MAP/microtubule affinity-regulating kinase 3 (Mark3), Mus musculus

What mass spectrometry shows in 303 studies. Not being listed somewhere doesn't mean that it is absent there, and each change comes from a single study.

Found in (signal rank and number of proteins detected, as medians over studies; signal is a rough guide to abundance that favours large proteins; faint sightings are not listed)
  reticulocytes | no. 630 of 2500 (1 study)
  cortical neurons (Mus musculus with West Nile virus) | no. 1000 of 4800 (1 study)
  spinal cord neural stem cells | no. 1200 of 5400 (1 study)
  hippocampal neurons | no. 1600 of 8000 (1 study)
  cultured hippocampal neurons | no. 1200 of 4400 (1 study)
  MH22a cells | no. 1500 of 6300 (1 study)
  B16 cells | no. 1500 of 5600 (1 study)
  embryo head | no. 1800 of 7400 (1 study)
  spinal cord stem cell cultures | no. 1500 of 4900 (1 study)
  striatum | no. 1800 of 6100 (6 studies, 1600 to 2200)
  prefrontal cortex | no. 1900 of 5600 (4 studies, 950 to 2300)
  retina | no. 1900 of 6100 (5 studies, 1400 to 3600)
  B16-F10 cells | no. 2200 of 7400 (1 study)
  E0771 cells | no. 2000 of 6000 (1 study)
  brain | no. 2000 of 5800 (32 studies, middle half 1300 to 2800)
  cortico-hippocampal neurons | no. 1600 of 3800 (1 study)
  cerebral cortex | no. 1900 of 5000 (13 studies, middle half 1700 to 2100)
  posterior presomitic mesoderm | no. 2300 of 7400 (1 study)
  olfactory bulb | no. 1900 of 5200 (2 studies, 1800 to 2100)
  hippocampus | no. 1800 of 4500 (25 studies, middle half 1500 to 2300)
  brainstem | no. 1600 of 3300 (1 study)
  lung fibroblasts | no. 2300 of 7100 (1 study)
  mixed forebrain culture | no. 1600 of 3300 (1 study)
  kidney tubules | no. 2300 of 6100 (2 studies, 2200 to 2400)
  cortical neurons | no. 2200 of 5500 (7 studies, 720 to 3100)
  primary neurons | no. 2900 of 9200 (1 study)
  forebrain excitatory neurons | no. 2000 of 4700 (1 study)
  cerebellum | no. 2300 of 5700 (8 studies, middle half 2100 to 2900)
  aorta | no. 1300 of 1900 (1 study)
  anterior presomitic mesoderm | no. 2600 of 7500 (1 study)
  mast cells | no. 2500 of 6600 (1 study)
  thalamus | no. 2900 of 8800 (1 study)
  jejunum | no. 2700 of 7600 (2 studies, 1100 to 4300)
  fibroblasts | no. 2800 of 7900 (1 study)
  frontal cortex | no. 2300 of 5400 (2 studies, 1900 to 2700)
  forebrain | no. 2700 of 7600 (1 study)
  somites | no. 2700 of 7500 (1 study)
  podocytes | no. 2400 of 5500 (2 studies, 1800 to 2900)
  lens fiber cells | no. 1600 of 2300 (1 study)
  glomeruli | no. 3300 of 9700 (1 study)
  glomerulus | no. 2600 of 6100 (3 studies, 1300 to 2600)
  diaphragm | no. 2600 of 6100 (1 study)
  NIH-3T3 cells | no. 2800 of 6800 (3 studies, 2600 to 3200)
  MutuDC cells | no. 2700 of 6400 (1 study)
  subcutaneous adipose tissue | no. 3200 of 8700 (1 study)
  IMG microglial cells | no. 3100 of 7700 (2 studies, 1200 to 4900)
  thymus | no. 3100 of 7900 (2 studies)
  pancreatic cancer organoids | no. 2500 of 5100 (1 study)
  pluripotent stem cells | no. 3000 of 7000 (1 study)
  muscle | no. 2100 of 3500 (1 study)
  ML-1 cells | no. 3000 of 7100 (1 study)
  bEnd.3 cells | no. 2700 of 5600 (1 study)
  mesangial cells | no. 2100 of 3500 (1 study)
  embryonic cerebral cortex | no. 2800 of 6200 (2 studies, 2400 to 3300)
  neuroblastoma tumor | no. 3300 of 8200 (2 studies, 3000 to 3500)
  spinal cord | no. 2100 of 3300 (3 studies, 1700 to 4600)
  visceral adipose tissue | no. 3400 of 8700 (1 study)
  MIN6 cells | no. 3300 of 8300 (1 study)
  brown adipose tissue | no. 2800 of 6100 (3 studies, 2700 to 4200)
  B cells | no. 3200 of 7200 (2 studies, 1900 to 4500)
  induced regulatory T cells | no. 2300 of 3800 (1 study)
  embryonic fibroblasts | no. 3100 of 6800 (13 studies, middle half 2900 to 3800)
  spermatocytes | no. 3100 of 7000 (1 study)
  colon | no. 3500 of 8800 (3 studies, 3300 to 4300)
  colon (Mus musculus with Citrobacter rodentium) | no. 2600 of 4700 (1 study)
  glomerular endothelial cells | no. 2400 of 4000 (1 study)
  soleus muscle | no. 2700 of 4900 (2 studies, 2500 to 2800)
  right ventricle | no. 2700 of 4900 (1 study)
  dentate gyrus | no. 2600 of 4700 (1 study)
  T cells | no. 3300 of 7400 (1 study)
  activated CD4+ T cells | no. 2700 of 4800 (1 study)
  left ventricle | no. 2700 of 4800 (1 study)
  hypothalamus | no. 3100 of 6600 (2 studies, 2900 to 3400)
  spermatogonia | no. 3300 of 7300 (1 study)
  dorsal root ganglion | no. 3500 of 7900 (3 studies, 1800 to 5400)
  retinal progenitor cells | no. 2700 of 4700 (1 study)
  primary myoblasts | no. 3000 of 6000 (1 study)
  microglia | no. 3200 of 6500 (4 studies, 2800 to 4400)
  spleen | no. 3300 of 7000 (6 studies, 2100 to 4500)
  circle of Willis | no. 2500 of 4000 (1 study)
  testis | no. 3700 of 8400 (3 studies, 3000 to 4100)
  lung | no. 3200 of 6300 (13 studies, middle half 2700 to 4200)
  Th2 cells | no. 3400 of 7200 (2 studies, 3300 to 3500)
  gastruloids | no. 3000 of 5500 (1 study)
  embryonic stem cells | no. 3100 of 5700 (13 studies, middle half 2600 to 3500)
  LM3 cells | no. 3100 of 5800 (1 study)
  corpus callosum | no. 2900 of 5100 (2 studies, 2800 to 3000)
  heart | no. 2800 of 4900 (8 studies, middle half 2300 to 3400)
  head | no. 3100 of 5800 (1 study)
  colon epithelial cells | no. 3500 of 7300 (2 studies, 3000 to 4100)
  pancreatic cancer cells | no. 3500 of 7100 (1 study)
  nucleus pulposus | no. 2700 of 4300 (1 study)
  tenocytes | no. 3300 of 6200 (1 study)
  liver sinusoidal endothelial cells | no. 3400 of 6500 (1 study)
  CGR8 cells | no. 3300 of 6000 (1 study)
  cancer-associated fibroblasts | no. 3200 of 5500 (1 study)
  neural retina | no. 3400 of 6200 (2 studies, 3200 to 3500)
  kidney | no. 3300 of 5900 (11 studies, middle half 2700 to 3600)
  muscle stem cells | no. 3600 of 6900 (1 study)
  liver | no. 3600 of 6400 (24 studies, middle half 2800 to 4100)
  lung adenocarcinoma cells | no. 3300 of 5500 (1 study)
  LLC cells | no. 3300 of 5500 (1 study)
  round spermatids | no. 3800 of 7000 (1 study)
  skeletal muscle | no. 3700 of 6500 (3 studies, 1600 to 4500)
  MEF cells | no. 3300 of 5100 (1 study)
  calvarial osteoblasts | no. 3200 of 4800 (1 study)
  heart left ventricle | no. 3300 of 5100 (1 study)
  embryo | no. 3500 of 5700 (1 study)
  C2C12 cells | no. 4000 of 7200 (1 study)
  small intestine | no. 3400 of 5200 (1 study)
  epididymal white adipose tissue | no. 3300 of 4800 (1 study)
  large intestine | no. 4000 of 7300 (1 study)
  hematopoietic progenitor cells | no. 3900 of 6600 (1 study)
  CD4+ T cells | no. 4200 of 7400 (2 studies, 3600 to 4700)
  BV-2 cells | no. 4100 of 7100 (2 studies, 2800 to 5500)
  brain endothelial cells | no. 3600 of 5500 (3 studies, 2100 to 3800)
  blood progenitor cells | no. 4500 of 8300 (1 study)
  Th17 cells | no. 3900 of 6000 (1 study)
  CD8+ T cells | no. 4300 of 7100 (5 studies, 3400 to 4900)
  lymph node T cells | no. 4300 of 7000 (1 study)
  stomach | no. 4600 of 7700 (2 studies, 3900 to 5200)
  hepatocytes | no. 4400 of 7100 (2 studies)
  bone marrow-derived macrophages | no. 4600 of 7800 (1 study)
  gonadal adipose tissue | no. 4200 of 6400 (1 study)
  adipose tissue | no. 4300 of 6500 (1 study)
  activated B cells | no. 4700 of 7800 (2 studies, 4500 to 4800)
  paw skin | no. 4400 of 6900 (2 studies, 3700 to 5100)
  subcutaneous white adipose tissue | no. 4500 of 7100 (2 studies, 4200 to 4700)
  colon epithelium (Mus musculus with Citrobacter rodentium) | no. 4300 of 6300 (1 study)
  bone marrow | no. 4400 of 6200 (1 study)
  cortical astrocytes | no. 4500 of 6500 (1 study)
  sciatic nerve | no. 4800 of 7000 (3 studies, 2300 to 4800)
  Hepa 1-6 cells | no. 5100 of 7800 (1 study)
  spinal cord macrophages | no. 5400 of 8400 (1 study)
  thoracic aorta | no. 5300 of 7900 (1 study)
  hepatoma cells | no. 5800 of 8600 (1 study)

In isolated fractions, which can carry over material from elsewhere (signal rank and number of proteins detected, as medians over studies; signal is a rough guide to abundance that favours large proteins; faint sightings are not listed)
  blood plasma, extracellular vesicles | no. 140 of 1500 (1 study)
  cerebral cortex, synaptosomes | no. 1100 of 8100 (1 study)
  hippocampus, cytosol | no. 1100 of 7800 (1 study)
  cerebral cortex, cytosol | no. 1200 of 8200 (1 study)
  spinal cord, insoluble fraction | no. 850 of 3800 (1 study)
  hippocampus, synaptosomes | no. 1300 of 8100 (1 study)
  striatum, synaptosomes | no. 1500 of 7800 (1 study)
  cerebral cortex, synaptoneurosomes | no. 1600 of 8600 (1 study)
  brain, synaptoneurosomes | no. 1200 of 4300 (1 study)
  brain and spinal cord, myelin | no. 1300 of 4400 (1 study)
  pluripotent stem cells, chromatin | no. 1600 of 5600 (1 study)

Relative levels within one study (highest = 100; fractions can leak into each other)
  brain 100, liver 47, kidney 44
  brain 100, lung 36, kidney 32, spleen 30, down to gonadal adipose tissue 20
  fractions of 4T1 cells: small extracellular vesicles 100, large extracellular vesicles 49, motile vesicles 34, blebbisomes 29, down to 2800 g pellet 14

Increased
  TLR9 ligand added vs none, in wild-type B cells stimulated with anti-IgM and anti-CD40 — splenic CD23+ B cells from mice, purified and stimulated in vitro — 1.3-fold (n=4)
  TLR9 ligand added vs none, in Rock1 knockout B cells stimulated with anti-IgM and anti-CD40 — splenic CD23+ B cells from mice, purified and stimulated in vitro — 1.4-fold (n=4)
  48 h of epiblast-like cell induction vs untreated — mouse embryonic stem cells (E14TG2a) differentiated towards epiblast-like cells — 1.8-fold (n=4)
  72 h of epiblast-like cell induction vs untreated — mouse embryonic stem cells (E14TG2a) differentiated towards epiblast-like cells — 1.6-fold (n=4)
  hepatocyte-specific Atg7 knockout vs control — cytoplasmic fraction of livers from 3-month-old C57BL/6 mice — 2.9-fold
  Psmb7 knockout vs ROSA control knockout, both stimulated with LPS — RAW264.7-Dox-Cas9 mouse macrophage cells with Cas9 induced by doxycycline — 1.5-fold (n=3)
  Ube2h conditional knockout vs wild type — sorted blood reticulocytes of mice — 1.4-fold (n=3)
  Ube2h conditional knockout (Vav1-Cre) vs wild type — sorted blood reticulocytes of mice — 1.4-fold (n=3)
  Maea conditional knockout (Vav1-Cre) vs wild type — sorted blood reticulocytes of mice — 1.6-fold (n=2)

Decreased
  rapamycin vs no rapamycin, both with anti-IgM + anti-CD40 + IL-4 — primary B cells from mouse lymph nodes, activated in culture — 2.1-fold (n=3)
  Compound 27 Elovl1 inhibitor (7 days) vs vehicle — membrane fraction of bone marrow cells from INR leukemic mice co-cultured with bone marrow endothelial cells — 1.6-fold (n=3)
  DSS colitis day 10 vs healthy — decellularized extracellular matrix of colon from mice — 3.1-fold (n=5)
  DSS colitis day 38 vs healthy — decellularized extracellular matrix of colon from mice — 3.1-fold (n=5)
  DSS colitis day 80 vs healthy — decellularized extracellular matrix of colon from mice — 3.1-fold (n=5)
  wild-type C. rodentium-attached cells (6 dpi) vs uninfected — EpCAM+ colonic epithelial cells sorted from distal colon of C57BL/6 mice — 1.6-fold (n=3)
  CRM12 C. rodentium-attached cells (6 dpi) vs uninfected — EpCAM+ colonic epithelial cells sorted from distal colon of C57BL/6 mice — 1.4-fold (n=3)
  heterozygous Chchd10 mutant knock-in vs wild type — heart tissue of mice — 2-fold (n=4)
  cardiac-specific Cox10 knockout vs wild type — heart of young mice — 1.4-fold (n=5)
  low arginine vs normal arginine medium, both with GCN2iB — mouse MBEC4 brain microvascular endothelial cells — 1.6-fold (n=3)
  osmotic stress (sucrose 450 mosm/L, 24 h) vs control medium, both mock transfected — mouse embryonic fibroblast (MEF) cells — 1.7-fold (n=5)
  osmotic stress (sucrose 450 mosm/L, 24 h) vs control medium, both Bpgm knockdown — mouse embryonic fibroblast (MEF) cells — 1.8-fold (n=5)
  Mov10l1 conditional knockout vs littermate control — testes of adult mice — 3.5-fold (n=5)

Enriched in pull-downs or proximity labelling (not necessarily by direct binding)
  anti-RBM5 rabbit antibody pull-down vs no-antibody control, wild type — brain tissue of wild-type and R6/2 Huntington's disease model mice, co-immunoprecipitation — 2.2-fold (n=4)
  anti-14-3-3θ pull-down vs rabbit IgG pull-down in Cre control mice — anti-14-3-3θ pull-downs from cortex of 3-month-old mice vs rabbit IgG control pull-downs from cortex of 3-month-old mice — quantified only in Cre control (n=12)
  APEX2 labeling vs APEX2-negative control — streptavidin pull-downs from medial forebrain bundle of adult mice with APEX2 expressed in dopaminergic neurons — quantified only in MFB APEX2 (n=4)
  Biotin-pd7SK pull-down vs scrambled Biotin-scr control — streptavidin pull-downs with biotinylated RNA oligonucleotides from lysate of mouse NSC-34 cells — 6.1-fold (n=3)
  B2 SINE 5' fragment RNA pull-down vs biotin-only pull-down — sciatic nerve axoplasm of mice, pulled down with biotinylated RNA — 3.1-fold (n=3)
  B2 SINE 3' fragment RNA pull-down vs biotin-only pull-down — sciatic nerve axoplasm of mice, pulled down with biotinylated RNA — 2.5-fold (n=3)

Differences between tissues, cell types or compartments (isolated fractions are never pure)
  MoVes vs small EVs — extracellular vesicles from mouse 4T1 breast cancer cells — 2.7-fold lower (n=3)
  isolated brain endothelial cells vs full brain tissue — Mus musculus — 1.8-fold lower (n=4)
  kidney vs brain — Mus musculus — 2.2-fold lower (n=2)
  kidney vs brain — Mus musculus — 2.3-fold lower (n=2)
  liver vs brain — Mus musculus — 3.5-fold lower (n=2)
  liver vs brain — Mus musculus — 2.2-fold lower (n=2)
  nucleus vs cytosol — mouse neural stem cells — 1.5-fold lower (n=4)

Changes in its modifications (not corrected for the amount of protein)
  S391 phosphorylation (Q03141): 72 h of epiblast-like cell induction vs untreated — mouse embryonic stem cells (E14TG2a) differentiated towards epiblast-like cells — 3.6-fold higher (n=4)
  S391 phosphorylation (Q03141): Fgfr2 lacking exon 18 vs full-length Fgfr2 — mouse NMuMG mammary epithelial cells stably expressing the indicated construct — quantified only in Fgfr2-FL (n=4)
  S396 phosphorylation (Q03141): pilocarpine-induced status epilepticus vs mock treatment, both 4 h after, diazepam given to both — hippocampus of adult male C57BL/6N mice — 1.4-fold lower (n=4)
  S400 phosphorylation (Q03141): TrkC D240A;D242A knock-in vs wild type — cortex of 4-6 week-old mice — 1.4-fold lower (n=4)
  S400 phosphorylation (Q03141): high KCl (56 mM, 5 min) vs low KCl (5.6 mM, 5 min) — cultured hippocampal neurons from mouse embryos (DIV21) — 1.5-fold lower (n=4)
  S419 phosphorylation (Q03141): ruxolitinib and EPO vs EPO alone, wild-type JAK2 — mouse Ba/F3 pro-B cells expressing JAK2 — 2.7-fold lower (n=4)
  S419 phosphorylation (Q03141): 32 °C vs 37 °C, both in 350 mOsm/l medium — quiescent primary lung fibroblasts from mice, grown to confluence in culture — 1.5-fold higher (n=2)
  S419 phosphorylation (Q03141): compound 258 (2 h) vs vehicle (2 h) — muscle bundles of mice — 1.9-fold higher (n=5)
  S419 phosphorylation (Q03141): compound 258 (30 min) vs vehicle (30 min) — muscle bundles of mice — 2.2-fold higher (n=5)
  S456 phosphorylation (Q03141): norepinephrine (30 min) vs untreated — isolated pancreatic islets of mice — 1.3-fold lower (n=3)
  S469 phosphorylation (Q03141): insulin stimulation vs no insulin, both untreated — 3T3-L1 adipocytes differentiated in culture from fibroblasts — 1.5-fold lower (n=4)
  S469 phosphorylation (Q03141): insulin (100 nM, 10 min) vs no insulin, in control cells — mouse 3T3-L1 adipocytes differentiated in culture — 1.7-fold lower (n=6)
  S469 phosphorylation (Q03141): insulin (100 nM, 10 min) vs no insulin, in MPQ-treated cells — mouse 3T3-L1 adipocytes differentiated in culture — 1.5-fold lower (n=4)
  S469 phosphorylation (Q03141): dexamethasone vs untreated, both unstimulated — mouse 3T3-L1 adipocytes differentiated in culture — 2-fold lower (n=4)
  S469 phosphorylation (Q03141): TrkC D240A;D242A knock-in vs wild type — cortex of 4-6 week-old mice — 1.5-fold higher (n=4)
  S469 phosphorylation (Q03141): high KCl (56 mM, 5 min) vs low KCl (5.6 mM, 5 min) — cultured hippocampal neurons from mouse embryos (DIV21) — 2.2-fold lower (n=4)
  S469 phosphorylation (Q03141): day 3 vs day 1 after plating, Erk1 R84H — mouse NIH3T3 cell clones stably expressing human Erk1 — 6.5-fold lower (n=3)
  S469 phosphorylation (Q03141): day 3 vs day 1 after plating, Erk1 R84S — mouse NIH3T3 cell clones stably expressing human Erk1 — 2.1-fold lower (n=3)
  S469 phosphorylation (Q03141): BVD-523 vs no inhibitor, Erk1 R84S, day 3 — mouse NIH3T3 cell clones stably expressing human Erk1 — 2.5-fold lower (n=3)
  S587 phosphorylation (Q03141): Ybx1 shRNA knockdown vs non-targeting shRNA — mouse Ba/F3 pro-B cells expressing JAK2 V617F — 1.8-fold higher (n=4)
  T548 phosphorylation (Q03141): Ybx1 shRNA knockdown vs non-targeting shRNA — mouse Ba/F3 pro-B cells expressing JAK2 V617F — 1.5-fold lower (n=4)